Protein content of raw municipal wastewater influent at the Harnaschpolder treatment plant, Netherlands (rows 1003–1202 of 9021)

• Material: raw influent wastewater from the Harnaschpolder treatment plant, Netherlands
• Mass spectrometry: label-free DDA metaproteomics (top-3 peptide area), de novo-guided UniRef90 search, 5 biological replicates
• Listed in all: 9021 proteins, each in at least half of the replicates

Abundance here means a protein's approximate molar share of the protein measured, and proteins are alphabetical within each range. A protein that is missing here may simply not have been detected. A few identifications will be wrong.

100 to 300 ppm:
• A0A0D9YPW1 (RING-type E3 ubiquitin transferase) from Oryza glumipatula
• A0A178GA12 (OmpA-like domain-containing protein)
• A0A1E3Y0N1 (Small ribosomal subunit protein uS8)
• A0A1I2SE56 (Malate dehydrogenase)
• A0A1X0UM49 (Succinate dehydrogenase flavoprotein subunit)
• A0A1Y0MAY4 (Phosphoenolpyruvate carboxykinase (ATP))
• A0A258NCY6 (OmpA-like domain-containing protein)
• A0A2J7VX81 (Phasin domain-containing protein)
• A0A2S5F9D4 (Large ribosomal subunit protein uL24)
• A0A373KKU8 (LPXTG cell wall anchor domain-containing protein)
• A0A395YM90 (6-phospho-alpha-glucosidase)
• A0A415Q601 (Malate dehydrogenase)
• A0A5C7KAP0 (Porin)
• A0A5Q0TXE5 (Chaperonin Cpn60)
• A0A653Q4B6 (Thrombospondin type 3 repeat-containing protein)
• A0A7Y5HW30 (C-type cytochrome)
• A0A927TY63 (3-hydroxybutyryl-CoA dehydrogenase)
• A0A928F005 (NIF system FeS cluster assembly NifU N-terminal domain-containing protein)
• A0A943UN51 (Uncharacterized protein)
• A0A963JSK7 (Porin)
• A0A9D9YQ93 (Urease subunit beta)
• A0A9E0F140 (OmpA family protein)
• A0A9E0GQP5 (DNA starvation/stationary phase protection protein)
• A0A9E9NPF7 (Large ribosomal subunit protein bL12)
• ACP3 (Prostatic acid phosphatase) from Homo sapiens
• aprE (M-protease) from Shouchella clausii
• atpA (ATP synthase subunit alpha) from Caloramator proteoclasticus
• atpG (ATP synthase gamma chain) from Acinetobacter cumulans
• avenin_Contig 188 (Prolamin) from Avena strigosa
• B0174_01675 (Cytochrome C) from Arcobacter caeni
• Bache_1279 (TonB-dependent receptor plug) from Bacteroides helcogenes
• BHF72_0700 (TonB dependent receptor family protein) from Cloacibacterium normanense
• BIFBRE_05089 (Outer membrane protein beta-barrel domain-containing protein) from Bifidobacterium breve
• C4N26_00535 (Uncharacterized protein) from Faecalibacterium prausnitzii
• cccA2 (Periplasmic monoheme cytochrome c553) from Arcobacter acticola
• CCDG5_1655 (Extracellular solute-binding protein) from [Clostridium] cellulosi
• CE91St7_05590 (Malate dehydrogenase) from Phocaeicola dorei
• CIB84_001635 (non-specific serine/threonine protein kinase) from Bambusicola thoracicus
• CJ668_09890 (FAD/FMN-containing dehydrogenase) from Aliarcobacter cryaerophilus
• CJ669_07895 (FAD/FMN-containing dehydrogenase) from Aliarcobacter cryaerophilus
• CJ670_00470 (FAD/FMN-containing dehydrogenase) from Aliarcobacter cryaerophilus
• CJ673_02550 (Uncharacterized protein) from Aliarcobacter cryaerophilus
• CJ673_07680 (Sulfide dehydrogenase) from Aliarcobacter cryaerophilus
• CK5_32700 (L-fucose isomerase and related proteins) from Blautia obeum
• crr (PTS system glucose-specific EIIA component) from Salmonella typhi
• crr_2 (Glucose-specific phosphotransferase enzyme IIA component) from Leclercia adecarboxylata
• CST4 (Cystatin-S) from Homo sapiens
• D3IBV3 (Acyl carrier protein)
• D3IJH9 (Large ribosomal subunit protein uL13)
• D9F05_01465 (DNA-binding protein HU-beta) from Escherichia coli
• DN069_03325 (Cold-shock protein) from Streptacidiphilus pinicola
• dnaK (Chaperone protein DnaK) from Brachymonas denitrificans
• dnaK (Chaperone protein DnaK) from Psychrobacter arcticus
• dnaK (Chaperone protein DnaK) from Veillonella montpellierensis
• DW026_01050 (Uridine phosphorylase) from Segatella copri
• DW150_06525 (DUF3869 domain-containing protein) from Phocaeicola vulgatus
• DWV45_15180 (Flagellin) from Agathobacter rectalis
• ERS852582_01709 (TAT (Twin-arginine translocation) pathway signal sequence) from Faecalibacterium prausnitzii
• EV674_1545 (Uncharacterized protein) from Simplicispira metamorpha
• EV680_12724 (OmpA family protein) from Uruburuella suis
• F2Y51_22365 (Malate dehydrogenase) from Phocaeicola dorei
• F2Z07_09760 (Malate dehydrogenase) from Phocaeicola dorei
• F7D25_02480 (OmpA family protein) from Segatella copri
• F7D25_03920 (PorT family protein) from Segatella copri
• F7D25_14350 (non-reducing end alpha-L-arabinofuranosidase) from Segatella copri
• F7D42_00170 (RagB/SusD family nutrient uptake outer membrane protein) from Segatella copri
• F7D42_10765 (SusE outer membrane protein domain-containing protein) from Segatella copri
• F7D97_01890 (DUF5115 domain-containing protein) from Segatella copri
• F7D97_06625 (RagB/SusD family nutrient uptake outer membrane protein) from Segatella copri
• FAEPRAA2165_02927 (NIF system FeS cluster assembly NifU N-terminal domain-containing protein) from Faecalibacterium duncaniae
• fliC_2 (Flagellin) from Roseburia faecis
• FPR_17280 (ABC-type sugar transport system periplasmic component) from Faecalibacterium prausnitzii
• fusA (Elongation factor G) from Moraxella catarrhalis
• FYJ72_12405 (TonB-dependent receptor) from Segatella copri
• G113_13955 (Histone-like DNA-binding protein) from Aeromonas molluscorum
• G2HUQ4 (Large ribosomal subunit protein uL29)
• G2HXD6 (Aconitate hydratase B)
• gap (Glyceraldehyde-3-phosphate dehydrogenase) from [Clostridium] methylpentosum
• GAPDH (Glyceraldehyde-3-phosphate dehydrogenase) from Gallus gallus
• gatB (Aspartyl/glutamyl-tRNA(Asn/Gln) amidotransferase subunit B) from Arcobacter sp. AZ-2023
• gatB (Glu-tRNA(Gln) amidotransferase subunit B) from Aliarcobacter cryaerophilus
• GJU80_03870 (Porin) from Neisseria brasiliensis
• HanXRQr2_Chr07g0303451 (11-S seed storage protein plant) from Helianthus annuus
• HBA1 (Hemoglobin subunit alpha) from Homo sapiens
• HBA2 (Hemoglobin subunit alpha) from Homo sapiens
• hcp (Hydroxylamine reductase) from Aeromonas hydrophila
• HMPREF9220_0427 (SLH domain-containing protein) from Dialister micraerophilus
• HOO34_11235 (FAD/FMN-containing dehydrogenase) from Aliarcobacter cryaerophilus
• JEQ12_005306 (dual-specificity kinase) from Ovis aries
• katA (Catalase) from Aeromonas veronii
• KRT16 (Keratin, type I cytoskeletal 16) from Homo sapiens
• LA374_02995 (Alkyl hydroperoxide reductase C) from Aeromonas schubertii
• LKD37_01030 (BMP family ABC transporter substrate-binding protein) from Brotocaccenecus cirricatena
• LOC111467113 (11S globulin subunit beta-like) from Cucurbita maxima
• LUCI_1907 (Pyruvate ferredoxin/flavodoxin oxidoreductase) from Lucifera butyrica
• mdh_2 (Malate dehydrogenase) from Phocaeicola vulgatus
• NGX11_10695 (FAD/FMN-containing dehydrogenase) from Aliarcobacter cryaerophilus
• nosZ (Nitrous-oxide reductase Sec-dependent) from Cloacibacterium normanense
• OQ279_16000 (SusC/RagA family TonB-linked outer membrane protein) from Salinimicrobium profundisediminis
• P13744 (11S globulin subunit beta) from Cucurbita maxima
• pepE_2 (Aminopeptidase) from Phocaeicola vulgatus
• pflB (Formate acetyltransferase) from Streptococcus suis
• pflB (Formate acetyltransferase) from Cloacibacterium normanense
• pgk (Phosphoglycerate kinase) from Rhodococcoides fascians
• PL75_07820 (Membrane protein) from Neisseria arctica
• PLA2G2A (Phospholipase A2, membrane associated) from Homo sapiens
• PREVCOP_04062 (Transketolase thiamine diphosphate binding domain protein) from Segatella copri
• prpC (Citrate synthase) from Arcobacter acticola
• R6AHH6 (Porin)
• R6T2P1 (Carbohydrate ABC transporter substrate-binding protein)
• R7JL43 (Fibronectin type III domain protein)
• R7L2T7 (Uncharacterized protein)
• ric (Iron-sulfur cluster repair di-iron protein) from Cloacibacterium normanense
• RJG51_07020 (FAD/FMN-containing dehydrogenase) from Arcobacter sp. AZ-2023
• RJG54_11550 (FAD/FMN-containing dehydrogenase) from Arcobacter sp. AZ-2023
• RJG58_01815 (FAD/FMN-containing dehydrogenase) from Arcobacter sp. AZ-2023
• RMQ66_06130 (FAD/FMN-containing dehydrogenase) from Arcobacter sp. AZ-2023
• rplD (Large ribosomal subunit protein uL4) from Cloacibacterium normanense
• rplE (Large ribosomal subunit protein uL5) from Segatella oulorum
• rplJ (Large ribosomal subunit protein uL10) from Aliarcobacter cryaerophilus
• rplL (Large ribosomal subunit protein bL12) from [Clostridium] cellulosi
• rplL (Large ribosomal subunit protein bL12) from Comamonas denitrificans
• rplM (Large ribosomal subunit protein uL13) from Hoylesella saccharolytica
• rplX (Large ribosomal subunit protein uL24) from Aeromonas hydrophila
• rplY (50S ribosomal protein L25) from Aliarcobacter trophiarum
• rpmC (Large ribosomal subunit protein uL29) from Aliarcobacter butzleri
• rpmC (50S ribosomal protein L29) from Arcobacter suis
• rpmC (Large ribosomal subunit protein uL29) from Stutzerimonas stutzeri
• rpoC (DNA-directed RNA polymerase subunit beta') from Cerasibacillus quisquiliarum
• rpsJ (Small ribosomal subunit protein uS10) from Oxalobacter paraformigenes
• rpsQ (Small ribosomal subunit protein uS17) from Aliarcobacter cryaerophilus
• SAMN05216375_10176 (Uncharacterized protein) from Trichococcus ilyis
• SAMN05444586_104317 (Putative general porin) from Acinetobacter bohemicus
• SAMN05660349_00352 (Peptidyl-prolyl cis-trans isomerase) from Parabacteroides chartae
• SELENBP1 (Methanethiol oxidase) from Homo sapiens
• SERPINC1 (Antithrombin-III) from Homo sapiens
• slyD (Peptidyl-prolyl cis-trans isomerase) from Arcobacter acticola
• sodB (Superoxide dismutase) from Aeromonas veronii
• sodB (Superoxide dismutase) from Psychrobacter arcticus
• Tci_000494 (Small ribosomal subunit protein uS14c) from Tanacetum cinerariifolium
• Tci_000505 (3-hydroxybutyryl-CoA epimerase) from Tanacetum cinerariifolium
• tig (Trigger factor) from Segatella copri
• TL1 (Thaumatin-like protein 1a) from Malus domestica
• tsf (Elongation factor Ts) from Aliarcobacter cryaerophilus
• U2VI14 (Aldehyde-alcohol dehydrogenase)
• UniRef100_UPI0003678C66 (nucleoid-associated protein HU-beta)
• UniRef100_UPI0005A90810 (50S ribosomal protein L24)
• UniRef100_UPI000825D823 (hypothetical protein)
• UniRef100_UPI00082B4118 (hypothetical protein)
• UniRef100_UPI000E15C831 (nucleoid-associated protein HU-beta)
• UniRef100_UPI000E4229AC (malate dehydrogenase)
• UniRef100_UPI000E4DCDA3 (malate dehydrogenase)
• UniRef100_UPI001115EDCC (DNA-directed RNA polymerase subunit beta')
• UniRef100_UPI00112F2769 (hypothetical protein)
• UniRef100_UPI00112F6F1B (Sec-dependent nitrous-oxide reductase)
• UniRef100_UPI0013DDEE7A (hypothetical protein)
• UniRef100_UPI0015DE5EA0 (pyruvate kinase PykF)
• UniRef100_UPI00164CA9A4 (hypothetical protein)
• UniRef100_UPI0018DF8EED (50S ribosomal protein L29)
• UniRef100_UPI00191F59A0 (50S ribosomal protein L24)
• UniRef100_UPI001ABFD035 (nucleoid-associated protein HU-beta)
• UniRef100_UPI001C38452B (malate dehydrogenase)
• UniRef100_UPI001CC3EBDB (50S ribosomal protein L24)
• UniRef100_UPI0021B1AA1D (hypothetical protein)
• UniRef100_UPI0021B2ACC8 (hypothetical protein)
• UniRef100_UPI0021B432A8 (hypothetical protein)
• UniRef100_UPI0021B4D648 (major outer membrane protein)
• UniRef100_UPI0021B5C4DF (hypothetical protein)
• UniRef100_UPI0021B5F264 (hypothetical protein)
• UniRef100_UPI0021B5F9BF (hypothetical protein)
• UniRef100_UPI0021B624F7 (hypothetical protein)
• UniRef100_UPI0021B63356 (hypothetical protein)
• UniRef100_UPI00225661FE (50S ribosomal protein L24)
• UniRef100_UPI0022E29435 (nucleoid-associated protein HU-beta)
• UniRef100_UPI0022E4A4CF (catalase)
• UniRef100_UPI00244111FA (nucleoid-associated protein HU-beta)
• UniRef100_UPI002B464CCF (50S ribosomal protein L24)
• UniRef100_UPI002B46931D (nucleoid-associated protein HU-beta)
• UniRef100_UPI002B49613C (nucleoid-associated protein HU-beta)
• UniRef100_UPI002B4A9A66 (nucleoid-associated protein HU-beta)
• UniRef90_UPI00082B77AA (major outer membrane protein)
• UniRef90_UPI00084A2E0E (PHOSPHOLIPASE A2 MEMBRANE ASSOCIATED)
• UniRef90_UPI000C215CA2 (BOVINE ANTIBODY WITH ULTRALONG CDR H3 HEAVY CHAIN)
• UniRef90_UPI00191A8FB2 (hypothetical protein)
• UniRef90_UPI001C44281E (RagB/SusD family nutrient uptake outer membrane protein)
• UniRef90_UPI001C6479EB (myosin heavy chain skeletal muscle adult-like)
• UniRef90_UPI001F11DA92 (triose-phosphate isomerase)
• UniRef90_UPI0021B4D648 (major outer membrane protein)
• UniRef90_UPI0022E99295 (hypothetical protein)
• UniRef90_UPI0025911216 (cell surface protein)
• UniRef90_UPI002620DE23 (molecular chaperone DnaK)
• UniRef90_UPI00272F5056 (IMP dehydrogenase)
• UniRef90_UPI002869A9F2 (porin)
• UniRef90_UPI0028EFCEA8 (ABC transporter ATP-binding protein)
• UniRef90_UPI0028F1475C (outer membrane beta-barrel protein)
• UniRef90_UPI002954FB8A (porin)
• UniRef90_UPI002E75B91C (Hsp70 family protein)
• UniRef90_UPI002FCADA92 (molecular chaperone DnaK)
• ylqB (Peptidase C-terminal archaeal/bacterial domain-containing protein) from Agathobacter rectalis
• ypfD (4-hydroxy-3-methylbut-2-enyl diphosphate reductase) from Faecalibacterium prausnitzii